## APOBEC3G (Apolipoprotein B mRNA editing enzyme catalytic subunit 3G), Chlorocebus sabaeus

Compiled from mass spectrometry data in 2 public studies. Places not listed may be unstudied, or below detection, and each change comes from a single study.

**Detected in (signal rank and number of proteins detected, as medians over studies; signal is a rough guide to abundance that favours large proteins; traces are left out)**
  Vero E6 cells	no. 1900 of 6100 (1 study)
  Vero E6 cells (Chlorocebus sabaeus with Severe acute respiratory syndrome coronavirus 2)	no. 2100 of 6100 (1 study)
  COS-7 cells	no. 4200 of 7900 (1 study)